Hsdl1 Inactive hydroxysteroid dehydrogenase-like protein 1, Mus musculus [Q8BTX9]

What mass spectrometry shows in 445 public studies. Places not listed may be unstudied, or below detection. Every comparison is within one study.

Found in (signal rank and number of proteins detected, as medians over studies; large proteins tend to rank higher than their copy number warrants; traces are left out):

• primary neurons	no. 830 of 9200 (1 study)
• cortical neurons	no. 840 of 5200 (8 studies, middle half 710 to 1700)
• cortical cultures (Mus musculus with Human alphaherpesvirus 1)	no. 860 of 4100 (1 study)
• T cells	no. 960 of 5100 (4 studies, 880 to 4200)
• neural retina	no. 1100 of 6200 (2 studies, 1100 to 1200)
• thymus	no. 1400 of 7800 (3 studies, 1300 to 1600)
• cortical cultures	no. 1100 of 4200 (1 study)
• splenic red pulp macrophages	no. 1300 of 6400 (1 study)
• naive CD4+ T cells	no. 1100 of 3800 (3 studies, 670 to 2400)
• bone marrow inflammatory monocytes	no. 1500 of 6700 (1 study)
• glomeruli	no. 1800 of 9700 (1 study)
• mixed forebrain culture	no. 1100 of 3300 (1 study)
• dorsal root ganglion	no. 1700 of 7900 (3 studies, 1400 to 2000)
• marginal zone B cells	no. 1400 of 4900 (1 study)
• splenic marginal zone B cells	no. 1400 of 4900 (1 study)
• hypothalamus	no. 1500 of 6000 (7 studies, 950 to 1900)
• peritoneal macrophages	no. 1600 of 6800 (1 study)
• retina	no. 1100 of 3100 (13 studies, middle half 780 to 1200)
• gastric epithelial cells	no. 1400 of 4400 (1 study)
• cultured hippocampal neurons	no. 1400 of 4400 (1 study)
• cultured microglia	no. 1800 of 7000 (1 study)
• brainstem	no. 1500 of 5000 (2 studies)
• spleen B cells	no. 1600 of 5900 (2 studies, 1400 to 1800)
• pancreas	no. 1900 of 7400 (2 studies, 840 to 2900)
• hippocampal neurons	no. 1900 of 7300 (2 studies, 1700 to 2000)
• cortico-hippocampal neurons	no. 1400 of 3800 (1 study)
• CD4+ T cells	no. 1700 of 6100 (9 studies, middle half 1200 to 2100)
• microglia	no. 1700 of 6000 (9 studies, middle half 1500 to 1900)
• B cells	no. 1800 of 6000 (3 studies, 1100 to 4000)
• spinal cord macrophages	no. 2100 of 8400 (1 study)
• NSC-34 cells	no. 1800 of 6300 (1 study)
• activated B cells	no. 2000 of 7800 (2 studies, 1300 to 2800)
• pancreatic islets	no. 2100 of 8400 (3 studies, 2100 to 3700)
• brain	no. 1800 of 5600 (37 studies, middle half 1500 to 2000)
• cerebellum	no. 1800 of 5700 (8 studies, middle half 1500 to 2200)
• bone marrow	no. 2100 of 7600 (2 studies, 1700 to 2500)
• peritoneal mast cells	no. 1600 of 4700 (1 study)
• liver-recruited macrophages	no. 1600 of 4600 (1 study)
• striatum	no. 1800 of 5700 (7 studies, 1100 to 3200)
• embryonic cerebral cortex	no. 1900 of 6200 (2 studies, 1600 to 2300)
• suprachiasmatic nucleus	no. 960 of 1500 (1 study)
• bone marrow-derived dendritic cells	no. 1300 of 2600 (1 study)
• naive CD8+ T cells	no. 1700 of 4700 (2 studies, 1500 to 2000)
• colon epithelium (Mus musculus with Citrobacter rodentium)	no. 2000 of 6300 (1 study)
• inhibitory forebrain neurons	no. 1600 of 3800 (1 study)
• bone marrow-derived dendritic cells (Mus musculus with Murine coronavirus)	no. 1300 of 2600 (1 study)
• cerebral cortex	no. 1800 of 4800 (12 studies, middle half 1600 to 2000)
• forebrain excitatory neurons	no. 1800 of 4700 (1 study)
• preosteoclasts	no. 2000 of 5600 (1 study)
• late 2-cell embryo	no. 1900 of 5200 (2 studies, 1400 to 2400)
• corpus callosum	no. 1900 of 5100 (2 studies, 1900 to 2000)
• mesangial cells	no. 1600 of 3500 (1 study)
• spinal cord	no. 1500 of 3300 (4 studies, 1100 to 2300)
• Hoxb8-derived neutrophils	no. 1700 of 3900 (1 study)
• MII oocytes	no. 2000 of 5200 (2 studies, 1500 to 2400)
• bone marrow neutrophils	no. 1700 of 4000 (3 studies, 1600 to 1700)
• brain endothelial cells	no. 1800 of 4300 (5 studies, 960 to 2500)
• nucleus accumbens	no. 1200 of 1900 (3 studies, 970 to 2000)
• cortex	no. 2100 of 5400 (2 studies, 1900 to 2200)
• C2C12 myotubes	no. 2100 of 5400 (2 studies, 1600 to 2500)
• spleen	no. 2400 of 7000 (10 studies, middle half 1900 to 2900)
• hippocampus	no. 1900 of 4500 (36 studies, middle half 1600 to 2100)
• oocytes	no. 1700 of 3700 (3 studies, 1300 to 1800)
• alveolar macrophages	no. 1800 of 4000 (1 study)
• late 1-cell embryo	no. 2100 of 5200 (2 studies, 1400 to 2700)
• sublingual gland	no. 1800 of 3900 (1 study)
• prefrontal cortex	no. 2200 of 5600 (4 studies, 1700 to 2800)
• ventral tegmental area	no. 1700 of 3200 (1 study)
• hepatoma cells	no. 2700 of 8600 (1 study)
• lung neutrophils	no. 1900 of 4200 (1 study)
• cortical neurons (Mus musculus with West Nile virus)	no. 2100 of 4800 (1 study)
• heart	no. 2000 of 4500 (16 studies, middle half 1900 to 2400)
• thoracic aorta	no. 2600 of 7900 (1 study)
• Neuro-2a cells	no. 2500 of 7200 (2 studies, 1600 to 3400)
• superior mesenteric artery	no. 1500 of 2400 (1 study)
• lung	no. 2400 of 6500 (12 studies, middle half 2100 to 2700)
• bone marrow-derived macrophages	no. 2400 of 6200 (7 studies, 1500 to 3500)
• stomach	no. 2600 of 7700 (3 studies, 2000 to 4000)
• lineage-negative bone marrow cells	no. 1900 of 4000 (1 study)
• leukemia stem cells	no. 2400 of 6100 (2 studies, 1800 to 3000)
• cardiomyocytes	no. 2300 of 5800 (2 studies, 1200 to 3400)
• forebrain	no. 2700 of 7600 (1 study)
• mini-oocytes	no. 2400 of 6000 (1 study)
• 8-cell embryo	no. 1900 of 3900 (2 studies, 1600 to 2200)
• Y1 cells	no. 1800 of 3400 (1 study)
• hematopoietic progenitor cells	no. 2500 of 6600 (1 study)
• thalamus	no. 3000 of 8800 (1 study)
• nucleus pulposus	no. 2100 of 4300 (1 study)
• small intestine epithelium	no. 2100 of 4200 (2 studies, 1800 to 2300)
• Ba/F3 cells	no. 2300 of 5300 (2 studies, 1700 to 2900)
• kidney	no. 2500 of 5900 (14 studies, middle half 2200 to 2800)
• colon	no. 2800 of 7500 (5 studies, 2100 to 4800)
• left ventricle	no. 2200 of 4800 (3 studies, 1900 to 2500)
• testis	no. 2600 of 6600 (6 studies, 1500 to 3800)
• large intestine	no. 2800 of 7300 (1 study)
• kidney glomerulus	no. 3100 of 8800 (1 study)
• lens fiber cells	no. 1600 of 2400 (1 study)
• cerebral microvessels	no. 1600 of 2300 (1 study)
• right ventricle	no. 2300 of 4800 (2 studies, 2300 to 2400)
• glomerular endothelial cells	no. 2100 of 4000 (1 study)
• peritoneal exudate cells	no. 2300 of 4700 (1 study)
• bone marrow pro/pre-B cells	no. 2200 of 4200 (1 study)
• dentate gyrus	no. 2400 of 4700 (1 study)
• spinal cord neural stem cells	no. 2500 of 5400 (1 study)
• oocytes and preimplantation embryos	no. 1800 of 2600 (1 study)
• blood myeloid cells	no. 2700 of 6000 (1 study)
• liver sinusoidal endothelial cells	no. 2800 of 6500 (1 study)
• hepatocytes	no. 2800 of 6600 (3 studies, 1200 to 4000)
• skeletal muscle	no. 2100 of 3700 (4 studies, 1900 to 2500)
• liver endothelial cells	no. 2200 of 4100 (1 study)
• cortical astrocytes	no. 2900 of 6500 (1 study)
• neuroblastoma tumor	no. 3200 of 8200 (2 studies, 2100 to 4400)
• full-grown oocytes	no. 2200 of 3800 (2 studies, 2100 to 2300)
• sciatic nerve	no. 3000 of 7000 (3 studies, 2300 to 3300)
• ovary	no. 3000 of 6900 (2 studies, 2200 to 3700)
• blood basophils	no. 2200 of 3700 (1 study)
• immortalized bone marrow-derived macrophages	no. 2900 of 6300 (1 study)
• MutuDC cells	no. 2900 of 6400 (1 study)
• quadriceps muscle	no. 2500 of 4700 (2 studies, 2400 to 2600)
• BV-2 cells	no. 2900 of 6200 (3 studies, 1800 to 3200)
• N9 microglia	no. 2900 of 6300 (1 study)
• reprogrammed hepatocytes	no. 2300 of 3800 (1 study)
• natural killer cells	no. 2500 of 4600 (1 study)
• podocytes	no. 2800 of 5500 (2 studies, 1600 to 4000)
• Th17 cells	no. 2900 of 6000 (1 study)
• sperm	no. 2600 of 4700 (2 studies, 2400 to 2700)
• GT1-7 cells	no. 2400 of 4200 (1 study)
• colon epithelial cells	no. 2600 of 4700 (5 studies, 2100 to 4800)
• jejunum	no. 3300 of 7600 (2 studies, 3100 to 3600)
• spinal cord stem cell cultures	no. 2700 of 4900 (1 study)
• gastrocnemius muscle	no. 2500 of 4100 (3 studies, 2100 to 2600)
• CD8+ T cells	no. 3200 of 6800 (10 studies, middle half 2100 to 3700)
• adipose tissue	no. 3100 of 6500 (1 study)
• calvaria	no. 2600 of 4600 (1 study)
• paw skin	no. 3200 of 6900 (2 studies, 2800 to 3600)
• J774A.1 cells	no. 3000 of 5900 (1 study)
• heart left ventricle	no. 2800 of 5100 (2 studies, 2700 to 2900)
• brown adipose tissue	no. 3000 of 6000 (5 studies, 2800 to 3300)
• IMG microglial cells	no. 3500 of 7700 (2 studies, 3000 to 3900)
• pancreatic epithelial cells	no. 2900 of 5400 (1 study)
• submandibular gland	no. 2500 of 3900 (1 study)
• embryo head	no. 3400 of 7400 (1 study)
• subcutaneous white adipose tissue	no. 3100 of 6100 (3 studies, 2700 to 3500)
• circle of Willis	no. 2500 of 4000 (1 study)
• diaphragm	no. 3200 of 6100 (1 study)
• visceral adipose tissue	no. 3800 of 8700 (1 study)
• C2C12 cells	no. 3200 of 6100 (2 studies, 2700 to 3700)
• small cell lung cancer cells	no. 3100 of 5700 (1 study)
• LM3 cells	no. 3100 of 5800 (1 study)
• subcutaneous adipose tissue	no. 3800 of 8700 (1 study)
• soleus muscle	no. 2900 of 5000 (3 studies, 2100 to 3000)
• intestinal epithelial cells	no. 3600 of 7300 (1 study)
• kidney tubules	no. 3400 of 6600 (1 study)
• Hoxb8 progenitor cells	no. 2900 of 4800 (1 study)
• AML cells	no. 3200 of 5600 (1 study)
• astrocytes	no. 3500 of 6800 (2 studies, 3300 to 3700)
• retinal progenitor cells	no. 2900 of 4700 (1 study)
• gonadal white adipocytes	no. 3700 of 7600 (1 study)
• bone marrow monocytes	no. 2800 of 4200 (1 study)
• embryonic stem cells	no. 3400 of 6100 (6 studies, 1600 to 4800)
• BMA3.1A7 cells	no. 3300 of 5500 (1 study)
• blood progenitor cells	no. 4000 of 8300 (1 study)
• gonadal adipose tissue	no. 3500 of 6400 (1 study)
• distal colon	no. 3400 of 6000 (1 study)
• mIMCD3 cells	no. 3300 of 5400 (1 study)
• MH22a cells	no. 3500 of 6300 (1 study)
• Th2 cells	no. 3800 of 7200 (2 studies, 3600 to 3900)
• lymph node T cells	no. 3800 of 7000 (1 study)
• Paneth cells	no. 3100 of 4600 (1 study)
• lung fibroblasts	no. 3800 of 7100 (1 study)
• cancer-associated fibroblasts	no. 3400 of 5500 (1 study)
• intestine	no. 4100 of 8000 (1 study)
• neocortex	no. 3300 of 5100 (1 study)
• cortical GFP-negative cells	no. 3200 of 4700 (1 study)
• LLC cells	no. 3400 of 5500 (1 study)
• spermatogonia	no. 4000 of 7300 (1 study)
• small intestine	no. 3900 of 6900 (1 study)
• proximal colon	no. 3600 of 5900 (1 study)
• Paneth cells (Mus musculus with Salmonella enterica)	no. 3200 of 4600 (1 study)
• ileum	no. 3700 of 6100 (1 study)
• B16-F10 cells	no. 4100 of 7400 (1 study)
• immortalized macrophages	no. 3400 of 4900 (1 study)
• embryonic fibroblasts	no. 4000 of 6900 (10 studies, middle half 3200 to 4700)
• RAW264.7 cells	no. 3400 of 4900 (3 studies, 1500 to 3600)
• liver	no. 3900 of 6400 (24 studies, middle half 3400 to 4300)
• iKras PDAC cells	no. 3500 of 5100 (1 study)
• γδT17 cells	no. 3800 of 6100 (1 study)
• bEnd.3 cells	no. 3700 of 5600 (1 study)
• lung adenocarcinoma cells	no. 3700 of 5500 (1 study)
• MIN6 cells	no. 4600 of 8300 (1 study)
• pelvis	no. 4000 of 6100 (1 study)
• forearm bone	no. 4100 of 6400 (1 study)
• cardiac outflow tract	no. 4100 of 6200 (1 study)
• epididymal white adipose tissue	no. 4100 of 6200 (3 studies, 2200 to 4200)
• cytotoxic T cells	no. 4300 of 6700 (2 studies, 3900 to 4600)
• ML-1 cells	no. 4400 of 7000 (1 study)
• NIH-3T3 cells	no. 4400 of 6800 (1 study)
• Hepa 1-6 cells	no. 5000 of 7800 (1 study)
• posterior presomitic mesoderm	no. 4900 of 7400 (1 study)
• anterior presomitic mesoderm	no. 5300 of 7800 (1 study)
• somites	no. 5300 of 7800 (1 study)

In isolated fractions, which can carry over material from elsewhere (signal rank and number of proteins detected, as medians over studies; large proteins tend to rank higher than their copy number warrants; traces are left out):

• brain, mitochondria	no. 200 of 1900 (1 study)
• retina photoreceptor segments, photoreceptor segments	no. 400 of 3000 (1 study)
• frontal cortex, synaptosomes	no. 440 of 3000 (1 study)
• retina, membranes	no. 500 of 2600 (2 studies, 260 to 730)
• cortical neuron soma, soma	no. 820 of 5800 (1 study)
• hippocampus, autophagic vesicles	no. 460 of 1800 (1 study)
• cortical neuron neurites, neurites	no. 740 of 4500 (1 study)
• bone marrow, membranes	no. 1100 of 8500 (1 study)
• striatum, synaptic membranes	no. 820 of 3000 (1 study)
• prefrontal cortex, synaptic membranes	no. 830 of 3100 (1 study)
• striatum, synaptosomes	no. 1300 of 7800 (1 study)
• lung, extracellular vesicles	no. 790 of 2600 (1 study)
• brain, membranes	no. 960 of 3900 (2 studies, 820 to 1100)
• cerebral cortex, synaptosomes	no. 1400 of 6400 (2 studies, 1200 to 1600)
• hippocampus, synaptosomes	no. 1200 of 4800 (3 studies, 740 to 1300)
• mesothelial cells, cytosol	no. 1200 of 4200 (1 study)
• brain microvessels, microvascular fragments	no. 2600 of 9100 (1 study)
• cerebral cortex, synaptoneurosomes	no. 2500 of 8600 (1 study)

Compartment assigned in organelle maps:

• mitochondrion	cortical neurons, primary neurons, liver, E14TG2a cells, RAW264.7 cells

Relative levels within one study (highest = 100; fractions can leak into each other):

• brain 100, kidney 48, liver 21
• brain 100, kidney 58, liver 52
• brain 100, skeletal muscle 47, stomach 46, heart 45, down to liver 19
• dorsal spinal cord 100, dorsal root ganglion 87, paw skin 40, sciatic nerve 39
• fractions of 4T1 cells: 2800 g pellet 100, blebbisomes 83, motile vesicles 76, large extracellular vesicles 23

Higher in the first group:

• quizartinib (24 h) vs untreated — mouse Ba/F3 cells expressing FLT3-ITD with the insertion in the juxtamembrane domain — 1.7× (n=4)
• 2i + LIF medium vs serum + LIF medium — 46C mouse embryonic stem cells — 2.1× (n=2)
• Lsd1 knockout vs wild type — mouse CCE embryonic stem cells — 1.4× (n=4)
• 72 h vs 0 h — mouse embryonic stem cell-derived gastruloids — 1.7× (n=3)
• 96 h vs 0 h — mouse embryonic stem cell-derived gastruloids — 2.5× (n=3)
• 120 h vs 0 h — mouse embryonic stem cell-derived gastruloids — 2.4× (n=3)
• day 4 neutrophils vs day 0 progenitors, control cells — neutrophils differentiated from mouse Hoxb8 cells for 4 days vs mouse Hoxb8 cell-derived progenitors, before differentiation — 1.9× (n=3)
• liver-specific Lonp1 knockout vs wild type — liver of mice — 1.7× (n=3)
• E15.5 vs E14 — neocortex lysate of CD-1 mice — 2.3× (n=3)
• 4 weeks vs 1 week of age — spleen of C57BL/6J mice — 1.7× (n=10)
• fluvastatin pre-treatment vs none, both LPS + IL-4 in cholesterol-free medium — splenic B cells from adult C57BL/6J mice — 1.7× (n=4)

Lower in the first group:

• LPS + IL-4 stimulation vs naive — primary B cells from mouse lymph nodes, activated in culture — 1.7× (n=3)
• activated vs naive — primary B cells from mouse lymph nodes — 2.9× (n=3)
• LPS and IL-4 (24 h) vs naive — CD19+ B cells sorted from lymph nodes of adult C57BL/6 mice — 1.6× (n=3)
• anti-CD40 + IL-4 (40 h) vs naive — B cells purified from lymph nodes of adult C57BL/6 mice — 2.7× (n=3)
• anti-IgM (40 h) vs naive — B cells purified from lymph nodes of adult C57BL/6 mice — 2.6× (n=3)
• anti-IgM + anti-CD40 (40 h) vs naive — B cells purified from lymph nodes of adult C57BL/6 mice — 3× (n=3)
• anti-IgM + anti-CD40 + IL-4 (40 h) vs naive — B cells purified from lymph nodes of adult C57BL/6 mice — 3.8× (n=3)
• anti-IgM + IL-4 (40 h) vs naive — B cells purified from lymph nodes of adult C57BL/6 mice — 4.1× (n=3)
• 4 weeks vs 1 week of age — brain of C57BL/6J mice — 1.5× (n=9)
• T-cadherin siRNA vs control siRNA — C2C12 mouse myotubes — 1.5× (n=4)
• CD3/CD28 stimulation for 48 h vs not stimulated, Foxk1 knockout — CD8+ T cells from wild-type mice — 2.8× (n=4)
• wild-type C. rodentium-attached cells (6 dpi) vs uninfected — EpCAM+ colonic epithelial cells sorted from distal colon of C57BL/6 mice — 1.6× (n=3)
• CRM12 C. rodentium-attached cells (6 dpi) vs uninfected — EpCAM+ colonic epithelial cells sorted from distal colon of C57BL/6 mice — 1.5× (n=3)
• Usp30 knockout vs wild type, IL-2 maintained — in vitro activated cytotoxic T lymphocytes from mouse, maintained in IL-2 — 3.2× (n=4)
• Usp30 knockout vs wild type, both restimulated with anti-CD3 for 4.5 h — in vitro activated cytotoxic T lymphocytes from mouse, maintained in IL-2 — 2.3× (n=4)
• Usp30 knockout vs wild type, both restimulated with anti-CD3 for 4.5 h plus cycloheximide — in vitro activated cytotoxic T lymphocytes from mouse, maintained in IL-2 — 4.1× (n=4)
• 48 h of epiblast-like cell induction vs untreated — mouse embryonic stem cells (E14TG2a) differentiated towards epiblast-like cells — 2.6× (n=4)
• 72 h of epiblast-like cell induction vs untreated — mouse embryonic stem cells (E14TG2a) differentiated towards epiblast-like cells — 1.6× (n=4)
• serum/LIF steady state vs 2iL ground state — mouse E14Tg2a embryonic stem cells — 6.1× (n=3)
• epiblast-like stem cells (72 h) vs 2iL ground state — mouse E14Tg2a embryonic stem cells — 2.3× (n=3)
• 2iL to serum/LIF for 3 days vs 2iL — mouse E14Tg2a embryonic stem cells — 3× (n=3)
• 2iL to serum/LIF for 7 days vs 2iL — mouse E14Tg2a embryonic stem cells — 2.5× (n=3)
• wild-type LSD1 rescue vs Lsd1 knockout — mouse CCE embryonic stem cells — 1.4× (n=4)
• catalytic-mutant LSD1 (A540E/K662A) rescue vs Lsd1 knockout — mouse CCE embryonic stem cells — 1.5× (n=4)
• Rbm20-R636Q homozygous (DCM) vs wild type, both given PBS — hearts of mice — 1.3× (n=4)
• LPS (24 h) vs untreated, in MARCKS knockout cells — immortalized mouse macrophages with CRISPR MARCKS knockout — 2.8× (n=3)
• AML1-ETO-driven vs MLL-AF9-driven leukemia — leukemia stem cell-enriched GFP+Kit+ bone marrow cells from mice transplanted with LSK cells transduced with an oncogene — 1.7× (n=4)
• 24 h activation with anti-CD3/CD28 vs resting, young mice — naive CD4+ T cells purified from spleens of mice — 2× (n=3)
• postnatal day 5 vs day 2 — oocytes isolated from mouse ovaries — 2.1× (n=6)
• round spermatids vs late diplotene spermatocytes — sorted male germ cells from mouse testis — 1.7× (n=3)
• activated (CD11a-positive) vs control (CD11a-negative) CD4+ T cells, in wild-type mice — flow-sorted splenic CD4+ T cells from Plasmodium chabaudi-infected mice at day 6 of infection — 3× (n=3)
• smooth muscle-specific LRP1 knockout vs wild type — superior mesenteric artery of 14-week-old mice — quantified only in wild type (n=4)

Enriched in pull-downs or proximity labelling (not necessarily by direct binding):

• astrocyte TurboID endfoot pull-down vs tdTomato control pull-down, both PBS-injected — streptavidin pull-downs of biotinylated proteins from isolated cortical blood vessels of adult mice with astrocyte-specific AAV expression — quantified only in TurboID PBS (n=3)
• Myc-BirA*-TRIM9 deltaRING pull-down vs Myc-BirA* alone — streptavidin pull-downs of biotinylated proteins from cultured mouse embryonic cortical neurons — 2.4× (n=2)
• Myc-BirA*-TRIM67 deltaRING pull-down vs Myc-BirA* alone — streptavidin pull-downs of biotinylated proteins from cultured mouse embryonic cortical neurons — 2.1× (n=2)
• APEX2 labeling vs APEX2-negative control — streptavidin pull-downs from striatum of adult mice with APEX2 expressed in dopaminergic neurons — quantified only in Str APEX2 (n=4)

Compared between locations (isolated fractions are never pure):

• MoVes vs large EVs — extracellular vesicles from mouse 4T1 breast cancer cells — 2.8× higher (n=3)
• brain capillary fraction vs whole brain lysate — Mus musculus — 1.8× lower (n=4)
• cerebellum vs hippocampus, males — Mus musculus synaptic membranes — 1.6× lower (n=4)
• kidney vs brain — Mus musculus — 2.1× lower (n=2)
• kidney vs brain — Mus musculus — 1.8× lower (n=2)
• liver vs brain — Mus musculus — 4.7× lower (n=2)
• liver vs brain — Mus musculus — 1.9× lower (n=2)
• mesangial cells vs endothelial cells — Mus musculus — 1.8× higher (n=5)
• sorted mast cells vs total peritoneal exudate cells — Mus musculus — 1.9× higher (n=6)
• pDC vs cDC1 — Mus musculus — 1.9× higher (n=4)
• podocytes vs endothelial cells — Mus musculus — 1.6× higher (n=5)
• outer nuclear layer vs photoreceptor segments, in control mice — Mus musculus — 11× lower (n=6)